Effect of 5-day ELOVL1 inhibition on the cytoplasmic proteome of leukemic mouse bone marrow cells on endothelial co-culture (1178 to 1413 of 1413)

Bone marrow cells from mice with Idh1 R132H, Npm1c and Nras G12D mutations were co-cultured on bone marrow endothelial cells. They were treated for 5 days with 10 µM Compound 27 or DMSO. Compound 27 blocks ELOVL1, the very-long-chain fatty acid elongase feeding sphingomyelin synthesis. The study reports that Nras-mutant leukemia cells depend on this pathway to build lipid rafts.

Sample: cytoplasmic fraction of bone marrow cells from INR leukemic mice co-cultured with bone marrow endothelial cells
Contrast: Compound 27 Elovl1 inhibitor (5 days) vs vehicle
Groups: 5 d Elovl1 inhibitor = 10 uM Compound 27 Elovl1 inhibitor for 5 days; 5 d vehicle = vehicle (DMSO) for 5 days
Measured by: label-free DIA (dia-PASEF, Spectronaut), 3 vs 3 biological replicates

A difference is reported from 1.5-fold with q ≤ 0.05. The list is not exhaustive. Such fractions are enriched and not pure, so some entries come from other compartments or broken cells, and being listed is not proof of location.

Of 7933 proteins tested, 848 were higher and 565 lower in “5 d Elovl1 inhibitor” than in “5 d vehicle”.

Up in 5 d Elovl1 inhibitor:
Cavin2 (Caveolae-associated protein 2) [Q63918]  1.7x, 3/3 agree, q=0.01
Unc93b1 (Protein unc-93 homolog B1) [Q8VCW4]  1.7x, 3/3 agree, q=0.04
Tmed2 (Transmembrane emp24 domain-containing protein 2) [Q9R0Q3]  1.6x, 3/3 agree, q=0.0002
Parp12 (Protein mono-ADP-ribosyltransferase PARP12) [Q8BZ20]  1.6x, 3/3 agree, q=0.0004
Sdf2 (Stromal cell-derived factor 2) [Q9DCT5]  1.6x, 3/3 agree, q=0.004
Dcun1d3 (DCN1-like protein 3) [Q8K0V2]  1.6x, 3/3 agree, q=0.01
Faap24 (Fanconi anemia core complex-associated protein 24) [Q8BHL6]  1.6x, 3/3 agree, q=0.02
Plbd2 (Putative phospholipase B-like 2) [Q3TCN2]  1.6x, 3/3 agree, q=0.001
Plxnb2 (Plexin-B2) [B2RXS4]  1.6x, 3/3 agree, q=0.002
Armcx2 (Armadillo repeat-containing X-linked protein 2) [Q6A058]  1.6x, 3/3 agree, q=0.01
Lman2 (Vesicular integral-membrane protein VIP36) [Q9DBH5]  1.6x, 3/3 agree, q=0.003
Dapk3 (Death-associated protein kinase 3) [O54784]  1.6x, 3/3 agree, q=0.01
Rras (Ras-related protein R-Ras) [P10833]  1.6x, 3/3 agree, q=0.0005
Gaa (Lysosomal alpha-glucosidase) [P70699]  1.6x, 3/3 agree, q=0.003
Psd3 (PH and SEC7 domain-containing protein 3) [Q2PFD7]  1.6x, 3/3 agree, q=0.02
Snap23 (Synaptosomal-associated protein 23) [O09044]  1.6x, 3/3 agree, q=0.003
Epb41l1 (Band 4.1-like protein 1) [Q9Z2H5]  1.6x, 3/3 agree, q=0.02
Peak1 (Inactive tyrosine-protein kinase PEAK1) [Q69Z38]  1.6x, 3/3 agree, q=0.0006
Tmed10 (Transmembrane emp24 domain-containing protein 10) [Q9D1D4]  1.6x, 3/3 agree, q=0.004
Alpl (Alkaline phosphatase, tissue-nonspecific isozyme) [P09242]  1.6x, 3/3 agree, q=0.007
Snx24 (Sorting nexin-24) [Q9CRB0]  1.6x, 3/3 agree, q=0.0009
Sting1 (Stimulator of interferon genes protein) [Q3TBT3]  1.6x, 3/3 agree, q=0.005
Sel1l (Protein sel-1 homolog 1) [Q9Z2G6]  1.6x, 3/3 agree, q=0.05
Pip5k1a (Phosphatidylinositol 4-phosphate 5-kinase type-1 alpha) [P70182]  1.6x, 3/3 agree, q=0.005
Lrp1 (Prolow-density lipoprotein receptor-related protein 1) [Q91ZX7]  1.6x, 3/3 agree, q=0.01
Plscr4 (Phospholipid scramblase 4) [P58196]  1.6x, 3/3 agree, q=0.03
Wdr41 (WD repeat-containing protein 41) [Q3UDP0]  1.6x, 3/3 agree, q=0.0008
Ctsa (Lysosomal protective protein) [P16675]  1.6x, 3/3 agree, q=0.003
Plekhb2 (Pleckstrin homology domain-containing family B member 2) [Q9QZC7]  1.6x, 3/3 agree, q=0.004
Ptpre (Receptor-type tyrosine-protein phosphatase epsilon) [P49446]  1.6x, 3/3 agree, q=0.0004
Ube2l6 (Ubiquitin/ISG15-conjugating enzyme E2 L6) [Q9QZU9]  1.6x, 3/3 agree, q=0.0005
Ap5b1 (AP-5 complex subunit beta-1) [Q3TAP4]  1.6x, 3/3 agree, q=0.001
Syne1 (Nesprin-1) [Q6ZWR6]  1.6x, 3/3 agree, q=0.001
Rnf13 (E3 ubiquitin-protein ligase RNF13) [O54965]  1.6x, 3/3 agree, q=0.009
Prps2 (Ribose-phosphate pyrophosphokinase 2) [Q9CS42]  1.6x, 3/3 agree, q=0.0004
Rnf41 (E3 ubiquitin-protein ligase NRDP1) [Q8BH75]  1.6x, 3/3 agree, q=0.001
Apobr (Apolipoprotein B receptor) [Q8VBT6]  1.6x, 3/3 agree, q=0.003
Nav1 (Neuron navigator 1) [Q8CH77]  1.6x, 3/3 agree, q=0.009
Ids (Iduronate 2-sulfatase) [Q08890]  1.6x, 3/3 agree, q=0.007
Tspan15 (Tetraspanin-15) [F7BWT7]  1.6x, 3/3 agree, q=0.03
Htatip2 (Protein HTATIP2) [Q9Z2G9]  1.6x, 3/3 agree, q=0.0007
Surf4 (Surfeit locus protein 4) [Q64310]  1.6x, 3/3 agree, q=0.003
Specc1l (Cytospin-A) [Q2KN98]  1.6x, 3/3 agree, q=0.001
Dpm1 (Dolichol-phosphate mannosyltransferase subunit 1) [O70152]  1.6x, 3/3 agree, q=0.01
Myo10 (Unconventional myosin-X) [F8VQB6]  1.6x, 3/3 agree, q=0.02
Colgalt1 (Procollagen galactosyltransferase 1) [Q8K297]  1.6x, 3/3 agree, q=0.01
Niban2 (Protein Niban 2) [Q8R1F1]  1.6x, 3/3 agree, q=0.002
Syk (Tyrosine-protein kinase SYK) [P48025]  1.6x, 3/3 agree, q=0.0007
Hsd17b12 (Very-long-chain 3-oxoacyl-CoA reductase) [O70503]  1.6x, 3/3 agree, q=0.05
Tnc (Tenascin) [Q80YX1]  1.6x, 3/3 agree, q=0.02
Akna (Microtubule organization protein AKNA) [Q80VW7]  1.6x, 3/3 agree, q=0.006
Aida (Axin interactor, dorsalization-associated protein) [Q8C4Q6]  1.6x, 3/3 agree, q=0.002
Npr1 (Atrial natriuretic peptide receptor 1) [P18293]  1.6x, 3/3 agree, q=0.02
Vapb (Vesicle-associated membrane protein-associated protein B) [Q9QY76]  1.6x, 3/3 agree, q=0.009
Itsn1 (Intersectin-1) [Q9Z0R4]  1.6x, 3/3 agree, q=0.004
Slc27a4 (Long-chain fatty acid transport protein 4) [Q91VE0]  1.6x, 3/3 agree, q=0.005
Mthfr (Methylenetetrahydrofolate reductase (NADPH)) [Q9WU20]  1.6x, 3/3 agree, q=0.003
Cpeb2 (Cytoplasmic polyadenylation element-binding protein 2) [Q812E0]  1.6x, 3/3 agree, q=0.002
Mdc1 (Mediator of DNA damage checkpoint protein 1) [Q5PSV9]  1.6x, 3/3 agree, q=0.03
Aifm2 (Ferroptosis suppressor protein 1) [Q8BUE4]  1.6x, 3/3 agree, q=0.004
Ctnnd1 (Catenin delta-1) [P30999]  1.6x, 3/3 agree, q=0.0002
Rufy3 (Protein RUFY3) [Q9D394]  1.6x, 3/3 agree, q=0.002
Ubl3 (Ubiquitin-like protein 3) [Q9Z2M6]  1.6x, 3/3 agree, q=0.009
Grk5 (G protein-coupled receptor kinase 5) [Q8VEB1]  1.6x, 3/3 agree, q=0.008
Naip2 (Baculoviral IAP repeat-containing protein 1b) [Q9QUK4]  1.6x, 3/3 agree, q=0.0007
Fem1aa (Protein fem-1 homolog A-A) [Q9Z2G1]  1.6x, 3/3 agree, q=0.002
Tmed9 (Transmembrane emp24 domain-containing protein 9) [Q99KF1]  1.6x, 3/3 agree, q=0.01
Tor3a (Torsin-3A) [Q9ER38]  1.6x, 3/3 agree, q=0.005
Dync1li2 (Cytoplasmic dynein 1 light intermediate chain 2) [Q6PDL0]  1.6x, 3/3 agree, q=0.005
Actg1 (Actin, cytoplasmic 2) [P63260]  1.6x, 3/3 agree, q=0.04
Dok2 (Docking protein 2) [O70469]  1.6x, 3/3 agree, q=0.0003
S100a6 (Protein S100-A6) [P14069]  1.6x, 3/3 agree, q=0.01
Amfr (E3 ubiquitin-protein ligase AMFR) [Q9R049]  1.6x, 3/3 agree, q=0.02
Qsox2 (Sulfhydryl oxidase 2) [Q3TMX7]  1.6x, 3/3 agree, q=0.004
Wdfy3 (WD repeat and FYVE domain-containing protein 3) [Q6VNB8]  1.6x, 3/3 agree, q=0.005
Usp42 (Ubiquitin carboxyl-terminal hydrolase 42) [B2RQC2]  1.6x, 3/3 agree, q=0.02
Lrrc25 (Leucine-rich repeat-containing protein 25) [Q8K1T1]  1.6x, 3/3 agree, q=0.005
Leng9 (Leukocyte receptor cluster member 9) [Q8BTN6]  1.6x, 3/3 agree, q=0.006
Sntb2 (Beta-2-syntrophin) [Q61235]  1.6x, 3/3 agree, q=0.002
Parp4 (Protein mono-ADP-ribosyltransferase PARP4) [E9PYK3]  1.6x, 3/3 agree, q=0.0007
Rasip1 (Ras-interacting protein 1) [Q3U0S6]  1.6x, 3/3 agree, q=0.05
Tbc1d2 (TBC1 domain family member 2A) [B1AVH7]  1.6x, 3/3 agree, q=0.002
Macf1 (Microtubule-actin cross-linking factor 1, isoforms 1/2/3/4) [Q9QXZ0]  1.6x, 3/3 agree, q=0.006
Clec2d (C-type lectin domain family 2 member D) [Q91V08]  1.6x, 3/3 agree, q=0.02
Otud3 (OTU domain-containing protein 3) [B1AZ99]  1.6x, 3/3 agree, q=0.04
Nagk (N-acetyl-D-glucosamine kinase) [Q9QZ08]  1.6x, 3/3 agree, q=0.0002
Yipf3 (Protein YIPF3) [Q3UDR8]  1.6x, 3/3 agree, q=0.005
Ccnq (Cyclin-Q) [Q8QZR8]  1.6x, 3/3 agree, q=0.05
Agpat4 (1-acyl-sn-glycerol-3-phosphate acyltransferase delta) [Q8K4X7]  1.6x, 3/3 agree, q=0.02
Tpgs1 (Tubulin polyglutamylase complex subunit 1) [Q99MS8]  1.6x, 3/3 agree, q=0.005
Tpm4 (Tropomyosin alpha-4 chain) [Q6IRU2]  1.6x, 3/3 agree, q=0.002
Larp4 (La-related protein 4) [Q8BWW4]  1.6x, 3/3 agree, q=0.0003
Cyb5a (Cytochrome b5) [P56395]  1.6x, 3/3 agree, q=0.02
Uap1l1 (UDP-N-acetylhexosamine pyrophosphorylase-like protein 1) [Q3TW96]  1.6x, 3/3 agree, q=0.0006
Cerk (Ceramide kinase) [Q8K4Q7]  1.6x, 3/3 agree, q=0.04
Camlg (Guided entry of tail-anchored proteins factor CAMLG) [P49070]  1.6x, 3/3 agree, q=0.03
Rftn1 (Raftlin) [Q6A0D4]  1.6x, 3/3 agree, q=0.002
Serpini1 (Neuroserpin) [O35684]  1.6x, 3/3 agree, q=0.04
Eef2k (Eukaryotic elongation factor 2 kinase) [O08796]  1.6x, 3/3 agree, q=0.007
Oasl1 (2'-5'-oligoadenylate synthase-like protein 1) [Q8VI94]  1.6x, 3/3 agree, q=0.009
Actn1 (Alpha-actinin-1) [Q7TPR4]  1.6x, 3/3 agree, q=0.005
Gla (Alpha-galactosidase A) [P51569]  1.6x, 3/3 agree, q=0.001
Daam1 (Disheveled-associated activator of morphogenesis 1) [Q8BPM0]  1.6x, 3/3 agree, q=0.009
Tgoln1 (Trans-Golgi network integral membrane protein 1) [Q62313]  1.6x, 3/3 agree, q=0.04
Rras2 (Ras-related protein R-Ras2) [P62071]  1.6x, 3/3 agree, q=0.01
Ufsp2 (Ufm1-specific protease 2) [Q99K23]  1.6x, 3/3 agree, q=0.002
Akr1a1 (Aldo-keto reductase family 1 member A1) [Q9JII6]  1.6x, 3/3 agree, q=0.0008
Cyb5b (Cytochrome b5 type B) [Q9CQX2]  1.6x, 3/3 agree, q=0.01
Lmf1 (Lipase maturation factor 1) [Q3U3R4]  1.6x, 3/3 agree, q=0.03
Mrtfa (Myocardin-related transcription factor A) [Q8K4J6]  1.6x, 3/3 agree, q=0.001
Tspan9 (Tetraspanin-9) [Q8BJU2]  1.6x, 3/3 agree, q=0.05
Sash1 (SAM and SH3 domain-containing protein 1) [P59808]  1.6x, 3/3 agree, q=0.0002
Ncf1 (Neutrophil cytosol factor 1) [Q09014]  1.6x, 3/3 agree, q=0.0004
Sumf1 (Formylglycine-generating enzyme) [Q8R0F3]  1.6x, 3/3 agree, q=0.006
Siglec12 (Sialic acid-binding Ig-like lectin 12) [Q91Y57]  1.6x, 3/3 agree, q=0.04
Pmm1 (Phosphomannomutase 1) [O35621]  1.6x, 3/3 agree, q=0.009
Dennd1c (DENN domain-containing protein 1C) [Q8CFK6]  1.6x, 3/3 agree, q=0.004
Tent4a (Terminal nucleotidyltransferase 4A) [Q6PB75]  1.6x, 3/3 agree, q=0.009
Calu (Calumenin) [O35887]  1.6x, 3/3 agree, q=0.002
Sec22b (Vesicle-trafficking protein SEC22b) [O08547]  1.6x, 3/3 agree, q=0.003
Lrrfip2 (Leucine-rich repeat flightless-interacting protein 2) [Q91WK0]  1.6x, 3/3 agree, q=0.002
Tinagl1 (Tubulointerstitial nephritis antigen-like) [Q99JR5]  1.6x, 3/3 agree, q=0.02
Yipf4 (Protein YIPF4) [Q8C407]  1.6x, 3/3 agree, q=0.007
Hint3 (Adenosine 5'-monophosphoramidase HINT3) [Q9CPS6]  1.6x, 3/3 agree, q=0.006
Hspa13 (Heat shock 70 kDa protein 13) [Q8BM72]  1.6x, 3/3 agree, q=0.02
Abtb2 (Ankyrin repeat and BTB/POZ domain-containing protein 2) [Q7TQI7]  1.6x, 3/3 agree, q=0.03
Vmp1 (Vacuole membrane protein 1) [Q99KU0]  1.6x, 3/3 agree, q=0.007
Zdhhc17 (Palmitoyltransferase ZDHHC17) [Q80TN5]  1.6x, 3/3 agree, q=0.02
Sirt2 (NAD-dependent protein deacetylase sirtuin-2) [Q8VDQ8]  1.6x, 3/3 agree, q=0.0008
Oas2 (2'-5'-oligoadenylate synthase 2) [E9Q9A9]  1.6x, 3/3 agree, q=0.03
Rai14 (Ankycorbin) [Q9EP71]  1.6x, 3/3 agree, q=0.01
Lztfl1 (Leucine zipper transcription factor-like protein 1) [Q9JHQ5]  1.6x, 3/3 agree, q=0.0002
P3h3 (Prolyl 3-hydroxylase 3) [Q8CG70]  1.6x, 3/3 agree, q=0.02
Trim21 (E3 ubiquitin-protein ligase TRIM21) [Q62191]  1.6x, 3/3 agree, q=0.0009
Pstpip2 (Proline-serine-threonine phosphatase-interacting protein 2) [Q99M15]  1.6x, 3/3 agree, q=0.001
Dhrs1 (Dehydrogenase/reductase SDR family member 1) [Q99L04]  1.6x, 3/3 agree, q=0.04
Cgas (Cyclic GMP-AMP synthase) [Q8C6L5]  1.6x, 3/3 agree, q=0.005
Klf2 (Krueppel-like factor 2) [Q60843]  1.5x, 3/3 agree, q=0.02
Tmem106b (Transmembrane protein 106B) [Q80X71]  1.5x, 3/3 agree, q=0.001
Rpl22l1 (Ribosomal protein eL22-like 1) [Q9D7S7]  1.5x, 3/3 agree, q=0.0007
Itgb4 (Integrin beta-4) [A2A863]  1.5x, 3/3 agree, q=0.008
Uchl1 (Ubiquitin carboxyl-terminal hydrolase isozyme L1) [Q9R0P9]  1.5x, 3/3 agree, q=0.02
Fyb1 (FYN-binding protein 1) [O35601]  1.5x, 3/3 agree, q=0.002
Ccdc32 (Coiled-coil domain-containing protein 32) [Q8BS39]  1.5x, 3/3 agree, q=0.05
Rbm47 (RNA-binding protein 47) [Q91WT8]  1.5x, 3/3 agree, q=0.005
Mmtag2 (Multiple myeloma tumor-associated protein 2 homolog) [Q99LX5]  1.5x, 3/3 agree, q=0.003
Inf2 (Inverted formin-2) [Q0GNC1]  1.5x, 3/3 agree, q=0.003
B3glct (Beta-1,3-glucosyltransferase) [Q8BHT6]  1.5x, 3/3 agree, q=0.02
Ctsl (Procathepsin L) [P06797]  1.5x, 3/3 agree, q=0.01
Yipf5 (Protein YIPF5) [Q9EQQ2]  1.5x, 3/3 agree, q=0.006
Ktn1 (Kinectin) [Q61595]  1.5x, 3/3 agree, q=0.03
Plekha1 (Pleckstrin homology domain-containing family A member 1) [Q8BUL6]  1.5x, 3/3 agree, q=0.003
Mier2 (Mesoderm induction early response protein 2) [Q3U3N0]  1.5x, 3/3 agree, q=0.03
Lclat1 (Lysocardiolipin acyltransferase 1) [Q3UN02]  1.5x, 3/3 agree, q=0.04
Zswim8 (Zinc finger SWIM domain-containing protein 8) [Q3UHH1]  1.5x, 3/3 agree, q=0.001
Myct1 (Myc target protein 1) [Q8R411]  1.5x, 3/3 agree, q=0.04
Lyst (Lysosomal-trafficking regulator) [P97412]  1.5x, 3/3 agree, q=0.0007
Pdxk (Pyridoxal kinase) [Q8K183]  1.5x, 3/3 agree, q=0.0002
Sphk2 (Sphingosine kinase 2) [Q9JIA7]  1.5x, 3/3 agree, q=0.0007
Rnf187 (E3 ubiquitin-protein ligase RNF187) [Q8BFX1]  1.5x, 3/3 agree, q=0.04
Arhgap12 (Rho GTPase-activating protein 12) [Q8C0D4]  1.5x, 3/3 agree, q=0.002
Ap1m2 (AP-1 complex subunit mu-2) [Q9WVP1]  1.5x, 3/3 agree, q=0.001
Camk1 (Calcium/calmodulin-dependent protein kinase type 1) [Q91YS8]  1.5x, 3/3 agree, q=0.001
Tpm2 (Tropomyosin beta chain) [P58774]  1.5x, 3/3 agree, q=0.04
Pik3cb (Phosphatidylinositol 4,5-bisphosphate 3-kinase catalytic subunit beta isoform) [Q8BTI9]  1.5x, 3/3 agree, q=0.0006
Slc25a22 (Mitochondrial glutamate carrier 1) [Q9D6M3]  1.5x, 3/3 agree, q=0.04
Slc29a1 (Equilibrative nucleoside transporter 1) [Q9JIM1]  1.5x, 3/3 agree, q=0.002
Mgat2 (Alpha-1,6-mannosyl-glycoprotein 2-beta-N-acetylglucosaminyltransferase) [Q921V5]  1.5x, 3/3 agree, q=0.01
Npc2 (NPC intracellular cholesterol transporter 2) [Q9Z0J0]  1.5x, 3/3 agree, q=0.007
Rilp (Rab-interacting lysosomal protein) [Q5ND29]  1.5x, 3/3 agree, q=0.03
Ubl5 (Ubiquitin-like protein 5) [Q9EPV8]  1.5x, 3/3 agree, q=0.007
Vps26a (Vacuolar protein sorting-associated protein 26A) [P40336]  1.5x, 3/3 agree, q=0.0007
Cyp20a1 (Cytochrome P450 20A1) [Q8BKE6]  1.5x, 3/3 agree, q=0.009
Ap3b1 (AP-3 complex subunit beta-1) [Q9Z1T1]  1.5x, 3/3 agree, q=0.0004
Fbxo9 (F-box only protein 9) [Q8BK06]  1.5x, 3/3 agree, q=0.03
Nostrin (Nostrin) [Q6WKZ7]  1.5x, 3/3 agree, q=0.04
App (Amyloid-beta precursor protein) [P12023]  1.5x, 3/3 agree, q=0.007
Zfp36l2 (mRNA decay activator protein ZFP36L2) [P23949]  1.5x, 3/3 agree, q=0.008
Atp1a3 (Sodium/potassium-transporting ATPase subunit alpha-3) [Q6PIC6]  1.5x, 3/3 agree, q=0.003
Epb41l2 (Band 4.1-like protein 2) [O70318]  1.5x, 3/3 agree, q=0.0004
Disc1 (Disrupted in schizophrenia 1 homolog) [Q811T9]  1.5x, 3/3 agree, q=0.01
Btbd10 (BTB/POZ domain-containing protein 10) [Q80X66]  1.5x, 3/3 agree, q=0.04
Trmo (tRNA (adenine(37)-N6)-methyltransferase) [Q562D6]  1.5x, 3/3 agree, q=0.003
Yif1a (Protein YIF1A) [Q91XB7]  1.5x, 3/3 agree, q=0.01
Ddx3y (ATP-dependent RNA helicase DDX3Y) [Q62095]  1.5x, 3/3 agree, q=0.03
Hspa5 (Endoplasmic reticulum chaperone BiP) [P20029]  1.5x, 3/3 agree, q=0.006
Syce2 (Synaptonemal complex central element protein 2) [Q505B8]  1.5x, 3/3 agree, q=0.005
Gprasp3 (G protein-coupled receptor associated sorting protein 3) [Q6PB60]  1.5x, 3/3 agree, q=0.02
Atp13a1 (Endoplasmic reticulum transmembrane helix translocase) [Q9EPE9]  1.5x, 3/3 agree, q=0.03
Klhl22 (Kelch-like protein 22) [Q99JN2]  1.5x, 3/3 agree, q=0.004
Naip5 (Baculoviral IAP repeat-containing protein 1e) [Q9R016]  1.5x, 3/3 agree, q=0.0008
Ass1 (Argininosuccinate synthase) [P16460]  1.5x, 3/3 agree, q=0.0002
Hyal2 (Hyaluronidase-2) [O35632]  1.5x, 3/3 agree, q=0.006
Jcad (Junctional cadherin 5-associated protein) [Q5DTX6]  1.5x, 3/3 agree, q=0.02
Pomp (Proteasome maturation protein) [Q9CQT5]  1.5x, 3/3 agree, q=0.0007
Tsr3 (18S rRNA aminocarboxypropyltransferase) [Q5HZH2]  1.5x, 3/3 agree, q=0.004
Fkbp15 (FK506-binding protein 15) [Q6P9Q6]  1.5x, 3/3 agree, q=0.003
Pla2g15 (Lysosomal phospholipase A and acyltransferase) [Q8VEB4]  1.5x, 3/3 agree, q=0.002
Tubb6 (Tubulin beta-6 chain) [Q922F4]  1.5x, 3/3 agree, q=0.01
Rasa4 (Ras GTPase-activating protein 4) [Q6PFQ7]  1.5x, 3/3 agree, q=0.004
Gas2l1 (GAS2-like protein 1) [Q8JZP9]  1.5x, 3/3 agree, q=0.02
Ap3d1 (AP-3 complex subunit delta-1) [O54774]  1.5x, 3/3 agree, q=0.0003
Itgb3 (Integrin beta-3) [O54890]  1.5x, 3/3 agree, q=0.007
Zbtb7a (Zinc finger and BTB domain-containing protein 7A) [O88939]  1.5x, 3/3 agree, q=0.04
Hmox2 (Heme oxygenase 2) [O70252]  1.5x, 3/3 agree, q=0.03
Stk17b (Serine/threonine-protein kinase 17B) [Q8BG48]  1.5x, 3/3 agree, q=0.002
Zfpl1 (Zinc finger protein-like 1) [Q9DB43]  1.5x, 3/3 agree, q=0.008
Qpctl (Glutaminyl-peptide cyclotransferase-like protein) [Q8BH73]  1.5x, 3/3 agree, q=0.005
Shroom2 (Protein Shroom2) [A2ALU4]  1.5x, 3/3 agree, q=0.04
Ctso (Cathepsin O) [Q8BM88]  1.5x, 3/3 agree, q=0.005
Pdlim5 (PDZ and LIM domain protein 5) [Q8CI51]  1.5x, 3/3 agree, q=0.0004
Ric8b (Chaperone Ric-8B) [Q80XE1]  1.5x, 3/3 agree, q=0.02
Stat2 (Signal transducer and activator of transcription 2) [Q9WVL2]  1.5x, 3/3 agree, q=0.001
Hyou1 (Hypoxia up-regulated protein 1) [Q9JKR6]  1.5x, 3/3 agree, q=0.006
Dag1 (Dystroglycan 1) [Q62165]  1.5x, 3/3 agree, q=0.01
Amd2/Amd1 (S-adenosylmethionine decarboxylase proenzyme 2) [D3Z6H8]  1.5x, 3/3 agree, q=0.05
Tnfaip3 (Tumor necrosis factor alpha-induced protein 3) [Q60769]  1.5x, 3/3 agree, q=0.004
Sacm1l (Phosphatidylinositol-3-phosphatase SAC1) [Q9EP69]  1.5x, 3/3 agree, q=0.02
Coa3 (Cytochrome c oxidase assembly factor 3 homolog, mitochondrial) [Q9D2R6]  1.5x, 3/3 agree, q=0.02
Kif1c (Kinesin-like protein KIF1C) [O35071]  1.5x, 3/3 agree, q=0.008
Clec10a (C-type lectin domain family 10 member A) [P49300]  1.5x, 3/3 agree, q=0.04
Tmsb4x (Thymosin beta-4) [P20065]  1.5x, 3/3 agree, q=0.0004
Rfx1 (MHC class II regulatory factor RFX1) [P48377]  1.5x, 3/3 agree, q=0.02
Ptpn6 (Tyrosine-protein phosphatase non-receptor type 6) [P29351]  1.5x, 3/3 agree, q=0.0007
Atad2 (ATPase family AAA domain-containing protein 2) [Q8CDM1]  1.5x, 3/3 agree, q=0.006
Tamalin (General receptor for phosphoinositides 1-associated scaffold protein) [Q9JJA9]  1.5x, 3/3 agree, q=0.01
Sod2 (Superoxide dismutase [Mn], mitochondrial) [P09671]  1.5x, 3/3 agree, q=0.003
Bicd2 (Protein bicaudal D homolog 2) [Q921C5]  1.5x, 3/3 agree, q=0.0005
Plekhm1 (Pleckstrin homology domain-containing family M member 1) [Q7TSI1]  1.5x, 3/3 agree, q=0.004
Rap2b (Ras-related protein Rap-2b) [P61226]  1.5x, 3/3 agree, q=0.01
Max (Protein max) [P28574]  1.5x, 3/3 agree, q=0.01
Reep5 (Receptor expression-enhancing protein 5) [Q60870]  1.5x, 3/3 agree, q=0.007
Tmem33 (Transmembrane protein 33) [Q9CR67]  1.5x, 3/3 agree, q=0.04
Prxl2b (Prostamide/prostaglandin F synthase) [Q9DB60]  1.5x, 3/3 agree, q=0.0006
Gk (Glycerol kinase) [Q64516]  1.5x, 3/3 agree, q=0.0005
Arhgap31 (Rho GTPase-activating protein 31) [A6X8Z5]  1.5x, 3/3 agree, q=0.001